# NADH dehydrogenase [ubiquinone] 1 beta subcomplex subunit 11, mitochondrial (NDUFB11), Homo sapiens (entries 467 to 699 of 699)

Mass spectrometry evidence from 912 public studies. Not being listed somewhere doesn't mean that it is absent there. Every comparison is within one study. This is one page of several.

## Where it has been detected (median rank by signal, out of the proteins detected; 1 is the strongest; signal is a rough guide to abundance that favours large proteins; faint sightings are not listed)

- LS1034 cells [#3500 of 7900 (1 study)]
- mature monocyte-derived dendritic cells (Homo sapiens with human herpesvirus 2) [#2400 of 3800 (1 study)]
- craniopharyngioma [#2400 of 3600 (1 study)]
- HFF-1 cells (Homo sapiens with Human betaherpesvirus 5) [#2800 of 5100 (1 study)]
- RCC4 cells [#3200 of 6300 (1 study)]
- Caki-2 cells [#2300 of 3300 (1 study)]
- HFFF-TERT fibroblasts [#3300 of 6900 (2 studies, 3200 to 3500)]
- SK-MEL-239 cells [#2700 of 4700 (1 study)]
- JeKo-1 cells [#3000 of 5500 (1 study)]
- Flp-In 293 cells [#3500 of 7700 (1 study)]
- GSC456 glioblastoma stem cells [#3400 of 7000 (1 study)]
- N/TERT keratinocytes [#2800 of 4700 (1 study)]
- intestinal epithelial cell monolayers [#3000 of 5500 (1 study)]
- Huh7 cells (Homo sapiens with MERS coronavirus) [#3300 of 6900 (1 study)]
- Capan-2 cells [#2800 of 4900 (1 study)]
- SW620 cells [#3500 of 7300 (2 studies, 2700 to 4200)]
- Ishikawa cells [#3000 of 5400 (2 studies, 2300 to 3700)]
- Caco-2 cells [#2900 of 5200 (3 studies, 1900 to 3000)]
- Tig120 fibroblasts [#2400 of 3500 (1 study)]
- melanoma [#3200 of 6100 (2 studies, 1500 to 4900)]
- SU.86.86 cells [#3700 of 7900 (1 study)]
- fibroblasts (Homo sapiens with Murine respirovirus) [#3600 of 7300 (1 study)]
- iPSC-derived cardioids [#2800 of 4600 (1 study)]
- OECM-1 cells [#3400 of 6700 (1 study)]
- A-498 cells [#3600 of 7400 (1 study)]
- iPSC-derived myoblasts [#3200 of 5700 (1 study)]
- HFFF-TERT fibroblasts (Homo sapiens with human cytomegalovirus) [#3600 of 7300 (1 study)]
- CD34+ hematopoietic stem/progenitor cells [#3500 of 7000 (1 study)]
- HBEC3-KT cells [#2900 of 4600 (1 study)]
- oral squamous cell carcinoma [#2900 of 4600 (1 study)]
- LM2 cells [#3700 of 7400 (1 study)]
- lung [#4000 of 8800 (3 studies, 2300 to 4400)]
- Caco-2 cells (Homo sapiens with Severe acute respiratory syndrome coronavirus 2) [#3100 of 5100 (4 studies, 2000 to 3500)]
- tumor pericytes [#3200 of 5600 (1 study)]
- bone marrow plasma cells [#3300 of 5900 (1 study)]
- SK-N-SH cells (Homo sapiens with Severe acute respiratory syndrome coronavirus 2) [#2900 of 4600 (1 study)]
- lymphoma cell lines [#4100 of 9100 (1 study)]
- KMS-34 cells [#3000 of 4700 (1 study)]
- AML blasts [#3300 of 5800 (2 studies, 2500 to 4100)]
- pancreatic islets [#3000 of 4700 (1 study)]
- bone marrow mesenchymal stem cells [#3300 of 5500 (2 studies, 1700 to 4800)]
- OV231 cells [#3800 of 7200 (1 study)]
- ARPE-19 cells [#3600 of 6600 (2 studies, 1600 to 5600)]
- metastatic pancreatic ductal adenocarcinoma tumor [#3700 of 7000 (1 study)]
- HMy2.C1R cells [#3900 of 7700 (1 study)]
- Huh7 cells (Homo sapiens with SARS coronavirus) [#3600 of 6500 (1 study)]
- Ewing sarcoma xenograft tumors (Homo sapiens with Mus musculus) [#3400 of 5600 (1 study)]
- OE33 cells [#3400 of 5500 (1 study)]
- pancreatic stroma [#3300 of 5300 (1 study)]
- testis [#3500 of 5700 (1 study)]
- proximal tubular epithelial cells [#3600 of 6400 (1 study)]
- foreskin fibroblasts [#3300 of 5100 (2 studies, 2000 to 4600)]
- jejunal enterocytes [#3600 of 6200 (1 study)]
- H4 cells [#3400 of 5100 (1 study)]
- stem cell-derived islets [#3200 of 4700 (1 study)]
- fibroblasts (Homo sapiens with human cytomegalovirus) [#3900 of 6600 (1 study)]
- kidney tubular epithelial cells [#4700 of 9200 (1 study)]
- PNT1A cells [#3600 of 5300 (1 study)]
- AsPC-1 cells [#4000 of 6700 (1 study)]
- HCCLM3 cells [#3800 of 5800 (1 study)]
- ovarian clear cell carcinoma cells [#3900 of 6100 (1 study)]
- lentoid bodies [#4700 of 8700 (1 study)]
- RC-K8 cells [#4500 of 7800 (1 study)]
- MDA-MB-231-LM2 cells [#3800 of 5600 (1 study)]
- NCI-H1568 cells [#4300 of 7200 (1 study)]
- OV81.2 cells [#4400 of 7200 (1 study)]
- embryoid bodies [#4400 of 7200 (1 study)]
- cervical squamous cell carcinoma cells [#4200 of 6300 (1 study)]
- MD55A3 cells [#4700 of 7700 (1 study)]
- TEX cells [#4400 of 6800 (1 study)]
- BT-549 cells [#4600 of 7000 (3 studies, 1300 to 4900)]
- osteosarcoma cells [#4700 of 7100 (1 study)]
- HaCaT cells (Homo sapiens with Human alphaherpesvirus 1) [#4600 of 6600 (1 study)]
- giant cell tumor of bone cells [#4800 of 7000 (1 study)]
- 1321N1 cells [#6000 of 11000 (1 study)]
- BT-20 cells [#5500 of 8100 (1 study)]
- COR-L24 cells [#5700 of 8500 (1 study)]
- NCI-H660 cells [#6500 of 9500 (1 study)]

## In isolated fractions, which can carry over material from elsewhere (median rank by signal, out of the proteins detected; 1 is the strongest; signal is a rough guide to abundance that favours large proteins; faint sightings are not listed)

- HAP1 cells, mitochondria [#110 of 2700 (1 study)]
- induced pluripotent stem cells, mitochondria-enriched membranes [#190 of 3300 (1 study)]
- HCT116 cells, mitochondria [#210 of 2700 (1 study)]
- SH-SY5Y cells, cell surface [#250 of 2300 (1 study)]
- brain white matter, myelin [#370 of 4600 (1 study)]
- U2OS cells, mitochondria-enriched membranes [#360 of 3900 (1 study)]
- HEK293T cells, mitochondria [#330 of 2800 (3 studies, 36 to 480)]
- neuroblastoma xenograft, plasma membrane [#430 of 4300 (1 study)]
- skeletal muscle, mitochondria-enriched fraction [#230 of 1100 (1 study)]
- K562 cells, lysosomes [#420 of 3700 (1 study)]
- retina, RIPA buffer extract [#540 of 4600 (1 study)]
- AMO-1 cells, cell surface [#490 of 3400 (1 study)]
- HEK293 cells, exported nanoparticle-condensate complexes [#430 of 2500 (1 study)]
- HEK293 cells, mitochondria [#500 of 3100 (4 studies, 170 to 760)]
- K562 cells, mitochondria insoluble fraction [#520 of 2700 (1 study)]
- IMR-5 cells, plasma membrane [#700 of 4500 (1 study)]
- IMR-90 cells, insoluble fraction [#900 of 7300 (1 study)]
- fibroblasts, mitochondria-enriched membranes [#580 of 3100 (1 study)]
- SK-N-BE(2)-C cells, plasma membrane [#760 of 4900 (1 study)]
- 16HBE14o- cells, microvesicles [#670 of 3800 (1 study)]
- RPE1 cells, chromatin [#740 of 4600 (1 study)]
- NCCIT cells, membranes [#640 of 3400 (1 study)]
- glioblastoma cells, mitochondria-associated membranes [#980 of 7500 (1 study)]
- Kelly cells, plasma membrane [#680 of 3400 (1 study)]
- SH-SY5Y cells, plasma membrane [#790 of 4600 (1 study)]
- hippocampus, RIPA buffer extract [#820 of 4200 (1 study)]
- SK-N-AS cells, plasma membrane [#850 of 4400 (1 study)]
- IMR-90 cells, soluble fraction [#1100 of 7100 (1 study)]
- K562 cells, mitochondria [#790 of 3100 (1 study)]
- glomerulus, cellular fraction [#680 of 2300 (1 study)]
- TOM-1 cells, cell surface [#690 of 2300 (1 study)]
- RPMI 8226 cells, cell surface [#710 of 2400 (1 study)]
- P493-6 cells, membranes [#760 of 2700 (1 study)]
- KG-1a cells, SMA-resistant membranes [#760 of 2700 (1 study)]
- U2OS cells, chromatin [#1100 of 4400 (2 studies, 500 to 1700)]
- U2OS cells, mitochondrial membranes [#1100 of 3600 (1 study)]
- cerebral cortex, microvessels [#1400 of 6100 (1 study)]
- HCT116 cells, membranes [#1100 of 3800 (1 study)]
- retinal pigment epithelium, mitochondria-enriched fraction [#1200 of 4100 (1 study)]
- NLF cells, plasma membrane [#1200 of 4300 (1 study)]
- metastatic melanoma tissue, extracellular vesicles [#1500 of 6000 (1 study)]
- NB-EBC1 cells, plasma membrane [#1400 of 5000 (1 study)]
- NBL-S cells, plasma membrane [#1400 of 4800 (1 study)]

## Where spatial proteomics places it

- mitochondrion [U2OS cells, NCI-H1568 cells, NCI-H1975 cells, NCI-H2009 cells, NCI-H727 cells, Flp-In 293 cells, MRC-5 cells, fibroblasts, HFFF2 cells, liver, HEK293 cells, SGBS adipocytes, THP-1 cells, iNeurons, iPSC-CMs, A549 cells]

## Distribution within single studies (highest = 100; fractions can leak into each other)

- SK-BR-3 cells 100, LCC2 cells 71, MCF7 cells 65, HCC1954 cells 56, down to HCC70 cells 48
- T47D cells 100, HCC1419 cells 68, MCF7 cells 67, SUM149PT cells 65, down to HCC38 cells 41
- HCC2157 cells 100, MDA-MB-453 cells 80, HCC1599 cells 74, MDA-MB-468 cells 60, down to HCC1937 cells 38
- hepatocytes 100, Kupffer cells 40, hepatic stellate cells 17, liver sinusoidal endothelial cells 11
- TOM-1 cells cell surface 100, BV-173 cells cell surface 94, BEL-1 cells cell surface 62, SEM cells cell surface 60, down to EBV B lymphoblastoid cells cell surface 15
- HL-60 cells 100, OCI-AML2 cells 64, SIG-M5 cells 57, Mono-Mac-6 cells 55, down to HEL92.1.7 cells 25
- TT cells 100, KYSE-270 cells 67, SU.86.86 cells 54, COR-L24 cells 19
- SNU-387 cells 100, Hep3B cells 85, PH5CH hepatocytes 71, Huh7 cells 62, down to HLF cells 22
- MCF7 cells 100, K562 cells 91, NCI-H1975 cells 77, SK-MEL-2 cells 76, down to Jurkat cells 31
- PANC-1 cells 100, HPAC cells 98, SW1990 cells 89, Panc 10.05 cells 86, down to AsPC-1 cells 44
- PH5CM-LTb1 cells 100, PH5CH-LTm cells 93, SNU-387 cells 73, Hep3B cells 63, down to HLF cells 16
- OVSAHO cells 100, KURAMOCHI cells 75, CaOV3 cells 74, JHOC-5 cells 65, down to ES-2 cells 47
- fractions of neural stem cells: whole 100, cytosol 94, nucleus 49
- NOMO-1 cells 100, K562 cells 40, MOLM-16 cells 30
- MCF10A cells 100, BT-549 cells 39, MDA-MB-231 cells 25
- fractions of MDA-MB-231 cells: motile vesicles 100, blebbisomes 67, large extracellular vesicles 20

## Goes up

- 6 Gy irradiation (48 h) vs untreated, in PBRM1 knockout cells, in human 1BR3-hTERT immortalized fibroblasts: 1.3x (n=2)
- PR8 virus with NS1 F103/M106 infection vs mock, in human A549 cells: 1.5x (n=6)
- PRDX6 knockdown vs control siRNA, in human A549 lung carcinoma cells: 1.5x (n=3)
- 4 Gy ionizing radiation vs unirradiated, both control siRNA, in human A549 lung carcinoma cells: 1.7x (n=3)
- adipogenic differentiation (14 days) vs undifferentiated, in human bone marrow-derived mesenchymal stromal cells expanded in culture: 2.7x (n=5)
- conversion into adipocyte-like cells vs non-converted fibroblasts, in normal human dermal fibroblasts cultured in vitro: 2.8x (n=6)
- rosiglitazone vs solvent control, in adipocytes differentiated in culture from stromal vascular fraction cells of human subcutaneous adipose tissue: 2.7x (n=7)
- FLAG-UPF3A overexpression vs wild type, in human HEK293 cells: quantified only in UPF3A overexpression (n=4)
- MFN2-FLAG re-expression vs MFN2 knockout, in human HEK293 cells: 1.6x (n=5)
- elesclomol with CuCl2 vs vehicle (DMSO), in human HT-1080 fibrosarcoma cells: 1.7x (n=3)
- replicative senescent vs proliferative, in NP-40-insoluble fraction of human IMR90 lung fibroblasts: 1.8x (n=4)
- replicative senescent vs proliferative, both ATP-supplemented, in NP-40-insoluble fraction of human IMR90 lung fibroblasts: 1.8x (n=4)
- Inflachromene (5 days) vs untreated, in proliferative early-passage human IMR90 lung fibroblasts: 2.1x (n=3)
- iPSC 201B7 vs parental dermal fibroblasts, in human induced pluripotent stem cells 201B7 vs human dermal fibroblasts HDF1388 in culture: 2.6x (n=3)
- day 13 of differentiation vs day 0 iPSCs, in human Ff-I01 iPSCs differentiated into hepatocyte-like cells in 2D culture: 1.7x (n=3)
- day 17 of differentiation vs day 0 iPSCs, in human Ff-I01 iPSCs differentiated into hepatocyte-like cells in 2D culture: 2.5x (n=2)
- day 21 of differentiation vs day 0 iPSCs, in human Ff-I01 iPSCs differentiated into hepatocyte-like cells in 2D culture: 1.8x (n=3)
- imatinib-resistant ImR vs parental K562, both drug-free, in human K562 chronic myeloid leukemia cells and their imatinib-resistant derivative ImR: 1.4x (n=4)
- differentiation day 2 (48 h) vs proliferating myoblasts (day -1), in immortalized human KM155C25 skeletal muscle satellite cells: 1.4x (n=3)
- differentiation day 3 (72 h) vs proliferating myoblasts (day -1), in immortalized human KM155C25 skeletal muscle satellite cells: 1.8x (n=3)
- differentiation day 4 (96 h) vs proliferating myoblasts (day -1), in immortalized human KM155C25 skeletal muscle satellite cells: 2x (n=3)
- palbociclib (7 days) vs DMSO, in serum-containing medium, in human MDA-MB-231 breast cancer cells: 1.4x (n=2)
- palbociclib (7 days) vs DMSO, serum-free medium for the last 24 h, in human MDA-MB-231 breast cancer cells: 1.3x (n=3)
- day 59 duct-like organoids vs day 13 pancreatic progenitors, in pancreatic cells differentiated in vitro from human embryonic stem cell line HUES8: 1.6x (n=3)
- miR-143 mimic vs scrambled control miRNA, in primary human retinal endothelial cells: 1.6x (n=4)
- long-term endurance training vs untrained, in men, in vastus lateralis skeletal muscle of adult men: 1.3x (n=9)
- long-term endurance training vs untrained, in women, in vastus lateralis skeletal muscle of adult women: 1.4x (n=8)
- Semliki Forest virus infection vs mock, in human THP-1 cells: 1.7x (n=4)
- PMA-differentiated M0 macrophages vs undifferentiated THP-1 monocytes, in PMA-differentiated human THP-1 macrophages vs human THP-1 cells: 1.6x (n=3)
- TBXT-inhibiting DARPin D4 vs control DARPin E3_5, both with non-targeting sgRNA, in human UM-Chor1 chordoma cells expressing Cas9: 1.8x (n=3)

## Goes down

- ITM2B knockdown vs control, in migrasomes purified from human 786-O renal carcinoma cells: 2.4x (n=3)
- prototypic OROV BeAn infection vs mock, in brain organoids derived from human induced pluripotent stem cells: 2.6x (n=3)
- BT-549 triple-negative breast cancer cells vs non-tumorigenic MCF-10A cells, in human BT-549 breast cancer cells vs human MCF-10A breast epithelial cells: 2.5x (n=9)
- IMT1 (96 h) vs untreated, in cultured human cancer cells: 1.6x (n=5)
- day 43 vs day 0 of differentiation, in human cerebral organoids derived from stem cells: 1.4x (n=4)
- day 70 vs day 0 of differentiation, in human cerebral organoids derived from stem cells: 1.4x (n=4)
- day 120 vs day 0 of differentiation, in human cerebral organoids derived from stem cells: 1.6x (n=4)
- colon tumour vs non-tumour mucosa, in extracellular vesicles isolated from the interstitium of human colon tissue: 2.1x (n=10)
- inflamed Crohn's disease vs non-IBD control, in colon mucosa from surgical resections of humans: 1.6x (n=8)
- colorectal adenocarcinoma vs matched benign colonic mucosa, in colorectal adenocarcinoma tissue of colorectal cancer patients vs colonic mucosa of colorectal cancer patients: 1.7x (n=15)
- Toxoplasma gondii infection vs uninfected, in cultured human cells: quantified only in uninfected (n=6)
- embryoid body differentiation vs undifferentiated stem cells, in embryoid bodies differentiated from human HS980 embryonic stem cells vs human HS980 embryonic stem cells: 1.3x (n=3)
- IL-1β vs vehicle control, in human HaCaT keratinocyte cell pellets: 1.6x (n=5)
- Barth syndrome vs non-failing donors, in left ventricular heart tissue of humans: 3.6x (n=13)
- ATP5MG-tFT expression vs no fusion protein, in human HEK293 Flp-In T-REx cells: 1.9x (n=4)
- ATP5MG-tFT vs ILE-Deg-tFT expression, in human HEK293 Flp-In T-REx cells: 2.4x (n=4)
- BI03058451 (1 µM, 24 h) vs DMSO, in human HEK293 cells: 1.4x (n=3)
- cycloheximide (100 µg/ml, 24 h) vs DMSO, in human HEK293 cells: 1.3x (n=3)
- MFN2 knockout vs wild type, in human HEK293 cells: 1.6x (n=5)
- doxycycline-induced SPG7 E409Q vs uninduced (DMSO), in human HEK cells with inducible His-tagged SPG7: 2x (n=5)
- NDUFB10 knockout vs wild type, in human HEK293T cells: 3.4x (n=3)
- PRMT6 knockout vs none, both in JMJD5 knockout cells, in human HepG2 cells: 1.6x (n=3)
- sodium butyrate (0.5 mM, 5 days) vs undifferentiated, in human HL-60 clone 15 cells: 1.7x (n=4)
- 25 µM mitragynine (24 h) vs DMSO vehicle, in human HT-29 colorectal adenocarcinoma cells: 2.2x (n=5)
- 50 µM mitragynine (24 h) vs DMSO vehicle, in human HT-29 colorectal adenocarcinoma cells: 1.6x (n=5)
- MYLIP knockdown vs non-targeting control, in lysosomes isolated by Lyso-IP from human K562 CRISPRi cells (total lysosomal extract): 1.5x (n=3)
- day 34 vs day 22 of differentiation, in kidney organoids differentiated from human induced pluripotent stem cells: 1.6x (n=3)
- hepatocellular carcinoma tumor vs adjacent non-tumor tissue, in liver tissue from patients with hepatocellular carcinoma: 1.6x (n=124)
- CL1-5 cell line vs CL1-0 cell line, in membrane proteins from human lung adenocarcinoma cell lines: 1.8x (n=3)
- TR-57 (150 nM, 48 h) vs DMSO vehicle, in human MDA-MB-231 triple-negative breast cancer cells: 3.5x (n=11)
- MDA-MB-231 triple-negative breast cancer cells vs non-tumorigenic MCF-10A cells, in human MDA-MB-231 breast cancer cells vs human MCF-10A breast epithelial cells: 4x (n=9)
- ATG9A knockout vs sgGAL4 control, in human OVCAR-8 ovarian cancer cells: 1.6x (n=3)
- pancreatic ductal adenocarcinoma vs normal, in formalin-fixed paraffin-embedded pancreas tissue from people: 1.7x (n=9)
- PC3 prostate cancer cells vs benign RWPE-1 cells, both in MEM, in human PC3 prostate cancer cells vs human RWPE-1 benign prostate epithelial cells: 1.5x (n=3)
- 48 h after enzymatic dissociation vs undissociated monolayer, in human induced pluripotent stem cell-derived retinal pigment epithelium monolayers: 1.3x (n=3)
- temozolomide for 6 days vs untreated, in human U251 glioblastoma cells under continuous temozolomide treatment: 1.7x (n=5)
- H2O2 (60 min) vs untreated, in chromatin fraction of human U2OS cells: 1.5x (n=4)
- reconditioning with whole blood vs decellularized, in tissue-engineered human veins: 2.1x (n=15)

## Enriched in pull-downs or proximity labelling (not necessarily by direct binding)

- TMEM126A-Flag pull-down vs wild-type control, digitonin, in anti-FLAG pull-downs from human cultured cells: quantified only in TMEM126A-Flag Dig (n=3)
- NDUFA9 pull-down vs mitochondrial-targeted control, empty vector, DMSO, in streptavidin pull-downs of mitochondrial fractions from human cultured cells expressing TurboID (BF) fusions: 6x (n=3)
- ATP5A pull-down vs mitochondrial-targeted control, empty vector, DMSO, in streptavidin pull-downs of mitochondrial fractions from human cultured cells expressing TurboID (BF) fusions: 2.5x (n=3)
- FLAG-SFXN4 pull-down vs control pull-down, in anti-FLAG pull-downs from human HEK293 cells: 12x (n=3)
- SLC6A8 wild-type pull-down vs GFP alone, in Strep-Tactin pull-downs from human HEK293 Jump-In cells expressing Strep-HA tagged bait: quantified only in SLC6A8 WT (n=2)
- EGFP-MAST1 truncation mast27 pull-down vs EGFP alone, in GFP-Trap pull-downs from human HEK293 cells overexpressing EGFP-tagged constructs: quantified only in MAST1 trunc 27 (n=3)
- EGFP-MAST1 truncation mast116 pull-down vs EGFP alone, in GFP-Trap pull-downs from human HEK293 cells overexpressing EGFP-tagged constructs: quantified only in MAST1 trunc 116 (n=3)
- EGFP-MAST1 truncation mast168 pull-down vs EGFP alone, in GFP-Trap pull-downs from human HEK293 cells overexpressing EGFP-tagged constructs: quantified only in MAST1 trunc 168 (n=3)
- anti-SSBP1 antibody vs control IgG, in antibody-guided proximity-labeling pull-downs from human HEK293T cells: 6.7x (n=3)
- split TurboID tau repeat domain proximity labeling vs mock transfection, in streptavidin pull-downs of biotinylated proteins from human HEK293T cells: quantified only in split TurboID TauRD (n=6)
- Flag-UBL3 pull-down vs Flag empty vector, in anti-FLAG pull-downs from human MDA-MB-231 cells: quantified only in Flag-UBL3 (n=3)

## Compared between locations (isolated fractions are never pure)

- density fraction 7 (mitochondria-enriched EVs) vs fraction 4 (endo-lysosomal-enriched EVs), in extracellular vesicles isolated by density gradient from postmortem brain tissue of individuals with Alzheimer's disease: 14x higher (n=8)
- membrane/organelle fraction vs cytosol, resting cells, in Homo sapiens CD4+ T cells: 5.9x higher (n=3)
- CD8+ T cells vs B cells, in Homo sapiens: 2.3x lower (n=4)
- cultured fibroblasts vs cultured keratinocytes, in Homo sapiens: 2.7x lower (n=5)
- epithelium overlying fibroblastic foci vs IPF alveoli, in laser-capture microdissected formalin-fixed lung tissue from humans: 1.7x lower (n=11)
- foreskin fibroblasts vs H9 embryonic stem cells, in Homo sapiens: 1.3x higher (n=3)
- hepatic stellate cells vs hepatocytes, in Homo sapiens: 5.4x lower (n=3)
- HepG2 cells vs PH5CH hepatocytes, in Homo sapiens: 1.7x lower (n=3)
- neurites vs somata, wild-type ZNF804A, in Homo sapiens iPSC-derived cortical neurons: 2x lower (n=5)
- liver sinusoidal endothelial cells vs hepatocytes, in Homo sapiens: 8.9x lower (n=3)
- nucleus vs whole cell input, in human neural stem cells: 2.1x lower (n=4)
- nucleus vs cytosol, in human neural stem cells: 1.8x lower (n=4)
- hSYN1::dTomato+ neurons vs SOX2::EGFP+ progenitors at day 60, in Homo sapiens: 1.5x higher (n=3)
- hSYN1::dTomato+ neurons vs SOX2::EGFP+ progenitors at day 90, in Homo sapiens: 1.5x higher (n=3)
- PC3 vs 22RV1 cells, both vehicle controls in full medium, in Homo sapiens: 4.2x lower (n=2)
- subacromial bursa vs supraspinatus tendon, in Homo sapiens: 2x higher (n=7)